**Rattus norvegicus Ecdysoneless cell cycle regulator (Ecd)**

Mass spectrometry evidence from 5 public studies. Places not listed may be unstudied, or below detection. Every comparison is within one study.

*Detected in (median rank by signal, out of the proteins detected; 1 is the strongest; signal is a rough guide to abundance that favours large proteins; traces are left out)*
• INS-1 cells — rank 2300 of 5000 (1 study)
• INS-1E cells — rank 4200 of 10000 (1 study)
• heart primordium — rank 3600 of 7200 (1 study)
• cultured neuronal cells — rank 3800 of 6300 (1 study)
• primitive heart tube — rank 4800 of 7100 (1 study)

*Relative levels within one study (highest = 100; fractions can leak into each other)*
• fractions of INS-1E cells: cytoplasm 100, whole 44, nucleus 12, membranes 6

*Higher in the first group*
• membrane-enriched fraction of rat L6 myoblast cell line differentiated into myotubes; 7-day myotubes vs undifferentiated myoblasts: 1.4x (n=3)

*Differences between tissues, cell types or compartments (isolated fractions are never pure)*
• Rattus norvegicus INS-1E cells; cytoplasm vs total lysate: 1.8x higher (n=3)
• Rattus norvegicus INS-1E cells; membrane fraction vs total lysate: 8.2x lower (n=3)
• Rattus norvegicus INS-1E cells; nucleus vs total lysate: 3.9x lower (n=3)